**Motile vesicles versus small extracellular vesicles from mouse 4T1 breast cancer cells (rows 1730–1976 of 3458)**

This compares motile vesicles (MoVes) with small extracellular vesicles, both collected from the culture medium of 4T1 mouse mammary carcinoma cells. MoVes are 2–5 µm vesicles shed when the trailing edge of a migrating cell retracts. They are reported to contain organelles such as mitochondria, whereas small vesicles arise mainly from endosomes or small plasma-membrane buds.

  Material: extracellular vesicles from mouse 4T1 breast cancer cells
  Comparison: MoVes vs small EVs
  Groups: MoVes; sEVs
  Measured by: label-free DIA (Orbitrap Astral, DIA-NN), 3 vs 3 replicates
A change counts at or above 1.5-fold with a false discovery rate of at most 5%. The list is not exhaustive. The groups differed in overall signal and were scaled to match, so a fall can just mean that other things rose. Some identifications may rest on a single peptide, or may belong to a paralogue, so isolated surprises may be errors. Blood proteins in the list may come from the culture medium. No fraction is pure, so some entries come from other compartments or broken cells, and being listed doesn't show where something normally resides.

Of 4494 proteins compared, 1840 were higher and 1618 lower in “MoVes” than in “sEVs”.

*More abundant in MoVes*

| Gene | Description | Factor | Same direction in |
| --- | --- | --- | --- |
| Racgap1 | Rac GTPase-activating protein 1 | 8.7-fold | 3/3 |
| Sppl2a | Signal peptide peptidase-like 2A | 8.7-fold | 3/3 |
| Hdhd3 | Haloacid dehalogenase-like hydrolase domain-containing protein 3 | 8.7-fold | 3/3 |
| Sec63 | Translocation protein SEC63 homolog | 8.7-fold | 3/3 |
| Extl3 | Exostosin-like 3 | 8.7-fold | 3/3 |
| Sorl1 | Sortilin-related receptor | 8.6-fold | 3/3 |
| Pacc1 | Proton-activated chloride channel | 8.6-fold | 3/3 |
| Ifngr1 | Interferon gamma receptor 1 | 8.6-fold | 3/3 |
| Lnpep | Leucyl-cystinyl aminopeptidase | 8.6-fold | 3/3 |
| Apobr | Apolipoprotein B receptor | 8.6-fold | 3/3 |
| Rxylt1 | Ribitol-5-phosphate xylosyltransferase 1 | 8.5-fold | 3/3 |
| Cds2 | Phosphatidate cytidylyltransferase 2 | 8.5-fold | 3/3 |
| D17h6s53e | Uncharacterized protein C6orf47 homolog | 8.5-fold | 3/3 |
| Supv3l1 | ATP-dependent RNA helicase SUPV3L1, mitochondrial | 8.5-fold | 3/3 |
| Wdhd1 | WD repeat and HMG-box DNA-binding protein 1 | 8.5-fold | 2/2 |
| Cmtm7 | CKLF-like MARVEL transmembrane domain-containing protein 7 | 8.5-fold | 3/3 |
| Nipal2 | NIPA-like protein 2 | 8.5-fold | 3/3 |
| Tm9sf4 | Transmembrane 9 superfamily member 4 | 8.4-fold | 3/3 |
| Cav2 | Caveolin-2 | 8.4-fold | 3/3 |
| Tecr | Very-long-chain enoyl-CoA reductase | 8.4-fold | 3/3 |
| Abhd1 | Protein ABHD1 | 8.4-fold | 3/3 |
| Tpbg | Trophoblast glycoprotein | 8.4-fold | 3/3 |
| Acsf2 | Medium-chain acyl-CoA ligase ACSF2, mitochondrial | 8.4-fold | 3/3 |
| Galnt2 | Polypeptide N-acetylgalactosaminyltransferase 2 | 8.3-fold | 3/3 |
| Cpt1a | Carnitine O-palmitoyltransferase 1, liver isoform | 8.3-fold | 3/3 |
| Entpd6 | Ectonucleoside triphosphate diphosphohydrolase 6 | 8.2-fold | 3/3 |
| Tm9sf2 | Transmembrane 9 superfamily member 2 | 8.2-fold | 3/3 |
| Pls3 | Plastin-3 | 8.2-fold | 3/3 |
| Use1 | Vesicle transport protein USE1 | 8.2-fold | 3/3 |
| Echdc1 | Ethylmalonyl-CoA decarboxylase | 8.2-fold | 3/3 |
| Vkorc1 | Vitamin K epoxide reductase complex subunit 1 | 8.2-fold | 3/3 |
| Aplp2 | Amyloid beta precursor like protein 2 | 8.1-fold | 3/3 |
| Kcnk1 | Potassium channel subfamily K member 1 | 8.1-fold | 3/3 |
| Atp1b3 | Sodium/potassium-transporting ATPase subunit beta-3 | 8.1-fold | 3/3 |
| Bckdhb | 2-oxoisovalerate dehydrogenase subunit beta, mitochondrial | 8.1-fold | 3/3 |
| Gpx1 | Glutathione peroxidase 1 | 8.1-fold | 3/3 |
| Erbb2 | Receptor tyrosine-protein kinase erbB-2 | 8-fold | 3/3 |
| Arg1 | Arginase-1 | 8-fold | 3/3 |
| Entpd3 | Ectonucleoside triphosphate diphosphohydrolase 3 | 7.9-fold | 3/3 |
| Flnc | Filamin-C | 7.9-fold | 3/3 |
| Psenen | Gamma-secretase subunit PEN-2 | 7.8-fold | 3/3 |
| Matn2 | Matrilin-2 | 7.8-fold | 3/3 |
| Csf1 | Macrophage colony-stimulating factor 1 | 7.7-fold | 3/3 |
| Lman1 | Protein ERGIC-53 | 7.7-fold | 3/3 |
| Ndc1 | Nucleoporin NDC1 | 7.7-fold | 3/3 |
| Dhrs7 | Dehydrogenase/reductase SDR family member 7 | 7.7-fold | 3/3 |
| Mthfs | 5-formyltetrahydrofolate cyclo-ligase | 7.7-fold | 3/3 |
| Tapbpl | Tapasin-related protein | 7.6-fold | 3/3 |
| Acaa1a | 3-ketoacyl-CoA thiolase A, peroxisomal | 7.6-fold | 3/3 |
| Cybc1 | Cytochrome b-245 chaperone 1 | 7.6-fold | 3/3 |
| Slc27a4 | Long-chain fatty acid transport protein 4 | 7.6-fold | 3/3 |
| Gnptg | N-acetylglucosamine-1-phosphotransferase subunit gamma | 7.6-fold | 3/3 |
| Ndufa4 | Cytochrome c oxidase subunit NDUFA4 | 7.6-fold | 3/3 |
| Ak4 | Adenylate kinase 4, mitochondrial | 7.5-fold | 3/3 |
| Ankzf1 | tRNA endonuclease ANKZF1 | 7.5-fold | 3/3 |
| B4galt7 | Beta-1,4-galactosyltransferase 7 | 7.4-fold | 3/3 |
| Serpinb1b | Leukocyte elastase inhibitor B | 7.4-fold | 3/3 |
| Slc4a8 | Electroneutral sodium bicarbonate exchanger 1 | 7.4-fold | 3/3 |
| Golim4 | Golgi integral membrane protein 4 | 7.4-fold | 3/3 |
| Crnkl1 | Crooked neck-like protein 1 | 7.4-fold | 2/2 |
| Pex14 | Peroxisomal membrane protein PEX14 | 7.4-fold | 3/3 |
| Kdelr3 | ER lumen protein-retaining receptor 3 | 7.3-fold | 3/3 |
| Plod2 | Procollagen-lysine,2-oxoglutarate 5-dioxygenase 2 | 7.3-fold | 3/3 |
| Tmed4 | Transmembrane emp24 domain-containing protein 4 | 7.3-fold | 3/3 |
| Smpd1 | Sphingomyelin phosphodiesterase | 7.3-fold | 3/3 |
| Thnsl1 | Threonine synthase-like 1 | 7.2-fold | 3/3 |
| Golm1 | Golgi membrane protein 1 | 7.2-fold | 3/3 |
| Plxnb2 | Plexin-B2 | 7.2-fold | 3/3 |
| Galnt4 | Polypeptide N-acetylgalactosaminyltransferase 4 | 7.2-fold | 3/3 |
| Nme2 | Nucleoside diphosphate kinase B | 7.2-fold | 3/3 |
| Scarb2 | Lysosome membrane protein 2 | 7.1-fold | 3/3 |
| Procr | Endothelial protein C receptor | 7.1-fold | 3/3 |
| Flna | Filamin-A | 7.1-fold | 3/3 |
| Gcat | 2-amino-3-ketobutyrate coenzyme A ligase, mitochondrial | 7.1-fold | 3/3 |
| P4ha2 | Prolyl 4-hydroxylase subunit alpha-2 | 7.1-fold | 3/3 |
| Ctsz | Cathepsin Z | 7.1-fold | 3/3 |
| Smim7 | Small integral membrane protein 7 | 7.1-fold | 3/3 |
| Pgam5 | Serine/threonine-protein phosphatase PGAM5, mitochondrial | 7.1-fold | 3/3 |
| Fam234b | Protein FAM234B | 7-fold | 3/3 |
| Dipk1a | Divergent protein kinase domain 1A | 6.9-fold | 3/3 |
| Tm9sf1 | Transmembrane 9 superfamily member 1 | 6.9-fold | 3/3 |
| Wls | Protein wntless homolog | 6.9-fold | 3/3 |
| Cyp20a1 | Cytochrome P450 20A1 | 6.9-fold | 3/3 |
| Fuca1 | Tissue alpha-L-fucosidase | 6.9-fold | 3/3 |
| Kdm6a | Lysine-specific demethylase 6A | 6.9-fold | 3/3 |
| Plod1 | Procollagen-lysine,2-oxoglutarate 5-dioxygenase 1 | 6.9-fold | 3/3 |
| Ggta1 | N-acetyllactosaminide alpha-1,3-galactosyltransferase | 6.8-fold | 3/3 |
| P2rx4 | P2X purinoceptor 4 | 6.8-fold | 3/3 |
| Krt19 | Keratin, type I cytoskeletal 19 | 6.8-fold | 3/3 |
| Plpbp | Pyridoxal phosphate homeostasis protein | 6.8-fold | 3/3 |
| Pgap2 | Acyltransferase PGAP2 | 6.8-fold | 3/3 |
| Derl1 | Derlin-1 | 6.8-fold | 3/3 |
| Vma21 | Vacuolar ATPase assembly integral membrane protein Vma21 | 6.8-fold | 3/3 |
| Prss8 | Prostasin | 6.7-fold | 3/3 |
| Crtap | Cartilage-associated protein | 6.7-fold | 3/3 |
| Gcc2 | GRIP and coiled-coil domain-containing protein 2 | 6.7-fold | 3/3 |
| Ctsh | Pro-cathepsin H | 6.7-fold | 3/3 |
| B9d1 | B9 domain-containing protein 1 | 6.7-fold | 3/3 |
| B4galt1 | Beta-1,4-galactosyltransferase 1 | 6.7-fold | 3/3 |
| Tmed1 | Transmembrane emp24 domain-containing protein 1 | 6.7-fold | 3/3 |
| Slc19a2 | Thiamine transporter 1 | 6.7-fold | 3/3 |
| Tnfsf9 | Tumor necrosis factor ligand superfamily member 9 | 6.7-fold | 3/3 |
| Fam20b | Glycosaminoglycan xylosylkinase | 6.7-fold | 3/3 |
| Cox5a | Cytochrome c oxidase subunit 5A, mitochondrial | 6.6-fold | 3/3 |
| Cxadr | Coxsackievirus and adenovirus receptor homolog | 6.6-fold | 3/3 |
| Mrps5 | Small ribosomal subunit protein uS5m | 6.6-fold | 3/3 |
| Slc30a5 | Proton-coupled zinc antiporter SLC30A5 | 6.5-fold | 3/3 |
| Adam15 | Disintegrin and metalloproteinase domain-containing protein 15 | 6.5-fold | 3/3 |
| Erbb3 | Receptor tyrosine-protein kinase erbB-3 | 6.5-fold | 3/3 |
| Mgat4a | Alpha-1,3-mannosyl-glycoprotein 4-beta-N-acetylglucosaminyltransferase A | 6.5-fold | 3/3 |
| Tmem87b | Transmembrane protein 87B | 6.5-fold | 3/3 |
| Slc25a19 | Mitochondrial thiamine pyrophosphate carrier | 6.5-fold | 3/3 |
| Slc3a2 | Amino acid transporter heavy chain SLC3A2 | 6.4-fold | 3/3 |
| Ndst2 | Bifunctional heparan sulfate N-deacetylase/N-sulfotransferase 2 | 6.4-fold | 3/3 |
| FRRS1 | Ferric-chelate reductase 1 | 6.4-fold | 3/3 |
| Trub1 | Pseudouridylate synthase TRUB1 | 6.4-fold | 2/2 |
| Slc9a6 | Sodium/hydrogen exchanger 6 | 6.3-fold | 3/3 |
| Ccdc88a | Girdin | 6.3-fold | 3/3 |
| Agpat3 | 1-acyl-sn-glycerol-3-phosphate acyltransferase gamma | 6.3-fold | 3/3 |
| Myo7a | Unconventional myosin-VIIa | 6.3-fold | 3/3 |
| Erfe | Erythroferrone | 6.3-fold | 3/3 |
| Stim1 | Stromal interaction molecule 1 | 6.3-fold | 3/3 |
| Cisd1 | CDGSH iron-sulfur domain-containing protein 1 | 6.3-fold | 3/3 |
| Mfsd5 | Molybdate-anion transporter | 6.3-fold | 3/3 |

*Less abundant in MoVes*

| Gene | Name | Factor | Same direction in |
| --- | --- | --- | --- |
| Dennd10 | DENN domain-containing protein 10 | 3.3-fold | 3/3 |
| Gmpr2 | GMP reductase 2 | 3.3-fold | 3/3 |
| Frk | Tyrosine-protein kinase FRK | 3.3-fold | 3/3 |
| Tnpo3 | Transportin-3 | 3.3-fold | 3/3 |
| Cip2a | Protein CIP2A | 3.3-fold | 2/2 |
| Gsk3a | Glycogen synthase kinase-3 alpha | 3.3-fold | 3/3 |
| Dab2ip | Disabled homolog 2-interacting protein | 3.3-fold | 3/3 |
| Il10rb | Interleukin-10 receptor subunit beta | 3.3-fold | 3/3 |
| Srm | Spermidine synthase | 3.3-fold | 3/3 |
| Snrpe | Small nuclear ribonucleoprotein E | 3.3-fold | 3/3 |
| Serbp1 | SERPINE1 mRNA-binding protein 1 | 3.3-fold | 3/3 |
| Pcolce | Procollagen C-endopeptidase enhancer 1 | 3.3-fold | 3/3 |
| Ptbp1 | Polypyrimidine tract-binding protein 1 | 3.3-fold | 3/3 |
| Lipg | Endothelial lipase | 3.3-fold | 3/3 |
| Uso1 | General vesicular transport factor p115 | 3.3-fold | 3/3 |
| Cdk1 | Cyclin-dependent kinase 1 | 3.3-fold | 3/3 |
| Tnfaip8 | Tumor necrosis factor alpha-induced protein 8 | 3.3-fold | 2/2 |
| Blvra | Biliverdin reductase A | 3.3-fold | 3/3 |
| Commd3 | COMM domain-containing protein 3 | 3.2-fold | 3/3 |
| F2r | Proteinase-activated receptor 1 | 3.2-fold | 3/3 |
| Gmppb | Mannose-1-phosphate guanylyltransferase catalytic subunit beta | 3.2-fold | 2/2 |
| Tmprss4 | Transmembrane protease serine 4 | 3.2-fold | 3/3 |
| Ccbe1 | Collagen and calcium-binding EGF domain-containing protein 1 | 3.2-fold | 3/3 |
| Usp14 | Ubiquitin carboxyl-terminal hydrolase 14 | 3.2-fold | 3/3 |
| Itm2c | Integral membrane protein 2C | 3.2-fold | 3/3 |
| Sdc1 | Syndecan-1 | 3.2-fold | 3/3 |
| Lrrc47 | Leucine-rich repeat-containing protein 47 | 3.2-fold | 3/3 |
| Git1 | ARF GTPase-activating protein GIT1 | 3.2-fold | 3/3 |
| Armc1 | Armadillo repeat-containing protein 1 | 3.2-fold | 2/2 |
| Pggt1b | Geranylgeranyl transferase type-1 subunit beta | 3.2-fold | 3/3 |
| Atg7 | Ubiquitin-like modifier-activating enzyme ATG7 | 3.2-fold | 3/3 |
| Acly | ATP-citrate synthase | 3.2-fold | 3/3 |
| Ror1 | Inactive tyrosine-protein kinase transmembrane receptor ROR1 | 3.2-fold | 3/3 |
| Ilf3 | Interleukin enhancer-binding factor 3 | 3.2-fold | 3/3 |
| Dnajb1 | DnaJ homolog subfamily B member 1 | 3.2-fold | 3/3 |
| Ly6e | Lymphocyte antigen 6E | 3.2-fold | 3/3 |
| Strn | Striatin | 3.2-fold | 2/2 |
| Rheb | GTP-binding protein Rheb | 3.2-fold | 3/3 |
| Frem1 | FRAS1-related extracellular matrix protein 1 | 3.2-fold | 2/2 |
| Arhgef40 | Rho guanine nucleotide exchange factor 40 | 3.2-fold | 3/3 |
| Cul4a | Cullin-4A | 3.2-fold | 3/3 |
| Zdhhc5 | Palmitoyltransferase ZDHHC5 | 3.2-fold | 3/3 |
| Hnrnpa2b1 | Heterogeneous nuclear ribonucleoproteins A2/B1 | 3.2-fold | 3/3 |
| Ppp2ca | Serine/threonine-protein phosphatase 2A catalytic subunit alpha isoform | 3.2-fold | 3/3 |
| Fgfr2 | Fibroblast growth factor receptor 2 | 3.2-fold | 3/3 |
| Snrpd3 | Small nuclear ribonucleoprotein Sm D3 | 3.2-fold | 3/3 |
| Naa50 | N-alpha-acetyltransferase 50 | 3.2-fold | 3/3 |
| Mug1 | Murinoglobulin-1 | 3.2-fold | 3/3 |
| Ddx6 | Probable ATP-dependent RNA helicase DDX6 | 3.2-fold | 3/3 |
| Ddx19a | ATP-dependent RNA helicase DDX19A | 3.1-fold | 3/3 |
| Rictor | Rapamycin-insensitive companion of mTOR | 3.1-fold | 3/3 |
| Ahcyl2 | Putative adenosylhomocysteinase 3 | 3.1-fold | 3/3 |
| Nmi | N-myc-interactor | 3.1-fold | 3/3 |
| Rab4b | Ras-related protein Rab-4B | 3.1-fold | 2/2 |
| Padi2 | Protein-arginine deiminase type-2 | 3.1-fold | 2/2 |
| Flvcr1 | Choline/ethanolamine transporter FLVCR1 | 3.1-fold | 3/3 |
| Igsf3 | Immunoglobulin superfamily member 3 | 3.1-fold | 3/3 |
| Ahcy | Adenosylhomocysteinase | 3.1-fold | 3/3 |
| Rhoc | Rho-related GTP-binding protein RhoC | 3.1-fold | 3/3 |
| Stx6 | Syntaxin-6 | 3.1-fold | 3/3 |
| Kif5b | Kinesin-1 heavy chain | 3.1-fold | 3/3 |
| Plscr3 | Phospholipid scramblase 3 | 3.1-fold | 3/3 |
| Psmg1 | Proteasome assembly chaperone 1 | 3.1-fold | 3/3 |
| Inf2 | Inverted formin-2 | 3.1-fold | 3/3 |
| Rab5c | Ras-related protein Rab-5C | 3.1-fold | 3/3 |
| Hdgf | Hepatoma-derived growth factor | 3.1-fold | 3/3 |
| Bag6 | Large proline-rich protein BAG6 | 3.1-fold | 3/3 |
| Frg1 | Protein FRG1 | 3.1-fold | 3/3 |
| Pabpc1 | Polyadenylate-binding protein 1 | 3.1-fold | 3/3 |
| Polr2a | DNA-directed RNA polymerase II subunit RPB1 | 3.1-fold | 3/3 |
| Eif2s3x | Eukaryotic translation initiation factor 2 subunit 3, X-linked | 3.1-fold | 3/3 |
| Nmt1 | Glycylpeptide N-tetradecanoyltransferase 1 | 3.1-fold | 3/3 |
| Notch1 | Neurogenic locus notch homolog protein 1 | 3.1-fold | 2/2 |
| Thbs1 | Thrombospondin-1 | 3.1-fold | 3/3 |
| Dock7 | Dedicator of cytokinesis protein 7 | 3.1-fold | 3/3 |
| Cul4b | Cullin-4B | 3.1-fold | 3/3 |
| Seh1l | Nucleoporin SEH1 | 3.1-fold | 2/2 |
| Arcn1 | Coatomer subunit delta | 3.1-fold | 3/3 |
| Gbf1 | Golgi-specific brefeldin A-resistance guanine nucleotide exchange factor 1 | 3.1-fold | 2/2 |
| Dop1b | Protein DOP1B | 3.1-fold | 2/2 |
| Xdh | Xanthine dehydrogenase/oxidase | 3.1-fold | 3/3 |
| Shc1 | SHC-transforming protein 1 | 3.1-fold | 3/3 |
| Babam1 | BRISC and BRCA1-A complex member 1 | 3.1-fold | 2/2 |
| Arhgap27 | Rho GTPase-activating protein 27 | 3.1-fold | 2/2 |
| Gapvd1 | GTPase-activating protein and VPS9 domain-containing protein 1 | 3.1-fold | 3/3 |
| Srpk2 | SRSF protein kinase 2 | 3.1-fold | 2/2 |
| Acsl4 | Long-chain-fatty-acid--CoA ligase 4 | 3.1-fold | 3/3 |
| Eif4e | Eukaryotic translation initiation factor 4E | 3-fold | 3/3 |
| Mat2a | S-adenosylmethionine synthase isoform type-2 | 3-fold | 3/3 |
| Fen1 | Flap endonuclease 1 | 3-fold | 3/3 |
| Cnot1 | CCR4-NOT transcription complex subunit 1 | 3-fold | 3/3 |
| Hnrnpab | Heterogeneous nuclear ribonucleoprotein A/B | 3-fold | 3/3 |
| Herc4 | Probable E3 ubiquitin-protein ligase HERC4 | 3-fold | 3/3 |
| Ifi35 | Interferon-induced 35 kDa protein homolog | 3-fold | 3/3 |
| Nsf | Vesicle-fusing ATPase | 3-fold | 3/3 |
| Commd5 | COMM domain-containing protein 5 | 3-fold | 2/2 |
| Rnf123 | E3 ubiquitin-protein ligase RNF123 | 3-fold | 3/3 |
| Cldn9 | Claudin-9 | 3-fold | 3/3 |
| Tnfaip3 | Tumor necrosis factor alpha-induced protein 3 | 3-fold | 3/3 |
| RtcA | RNA 3'-terminal phosphate cyclase | 3-fold | 2/2 |
| Psmd5 | 26S proteasome non-ATPase regulatory subunit 5 | 3-fold | 3/3 |
| Fblim1 | Filamin-binding LIM protein 1 | 3-fold | 3/3 |
| C2cd5 | C2 domain-containing protein 5 | 3-fold | 3/3 |
| Rab18 | Ras-related protein Rab-18 | 3-fold | 3/3 |
| Rab6a | Ras-related protein Rab-6A | 3-fold | 3/3 |
| Csnk1a1 | Casein kinase I isoform alpha | 3-fold | 3/3 |
| Ptbp3 | Polypyrimidine tract-binding protein 3 | 3-fold | 2/2 |
| Lrch1 | Leucine-rich repeat and calponin homology domain-containing protein 1 | 3-fold | 3/3 |
| Rab14 | Ras-related protein Rab-14 | 3-fold | 3/3 |
| Sh3bp4 | SH3 domain-binding protein 4 | 3-fold | 3/3 |
| Eif3b | Eukaryotic translation initiation factor 3 subunit B | 3-fold | 3/3 |
| Git2 | ARF GTPase-activating protein GIT2 | 3-fold | 3/3 |
| Exoc4 | Exocyst complex component 4 | 3-fold | 3/3 |
| Nectin4 | Nectin-4 | 3-fold | 3/3 |
| Cops4 | COP9 signalosome complex subunit 4 | 3-fold | 3/3 |
| Wdr77 | Methylosome protein WDR77 | 3-fold | 3/3 |
| Lmbrd1 | Lysosomal cobalamin transport escort protein LMBD1 | 3-fold | 3/3 |
| Wipi2 | WD repeat domain phosphoinositide-interacting protein 2 | 3-fold | 2/2 |
| Eef1d | Elongation factor 1-delta | 3-fold | 3/3 |
| Gorasp2 | Golgi reassembly-stacking protein 2 | 3-fold | 3/3 |
| Wnk1 | Serine/threonine-protein kinase WNK1 | 3-fold | 2/2 |
| Drg1 | Developmentally-regulated GTP-binding protein 1 | 3-fold | 3/3 |
| Commd1 | COMM domain-containing protein 1 | 3-fold | 3/3 |